# Mus musculus Col25a1 (Collagen alpha-1(XXV) chain) [Q99MQ5]

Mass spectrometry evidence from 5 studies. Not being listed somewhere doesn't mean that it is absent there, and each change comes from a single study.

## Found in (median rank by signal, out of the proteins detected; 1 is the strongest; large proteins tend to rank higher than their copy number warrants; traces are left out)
- pelvis: rank 3700 of 6100 (1 study)
- forearm bone: rank 4100 of 6400 (1 study)
- prefrontal cortex: rank 4500 of 6400 (1 study)
- cortical neurons: rank 5500 of 8600 (1 study)

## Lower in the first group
- cytoplasmic fraction of bone marrow cells from INR leukemic mice co-cultured with bone marrow endothelial cells; Compound 27 Elovl1 inhibitor (5 days) vs vehicle: 2.6× (n=3)

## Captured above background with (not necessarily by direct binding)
- streptavidin pull-downs of TurboID-biotinylated proteins from hippocampus-cortex of adult C57BL/6J mice expressing TurboID in neurons after 5 days of biotin in drinking water; BIN1 isoform 1-TurboID vs cytosolic TurboID proximity labeling: 2.2× (n=9)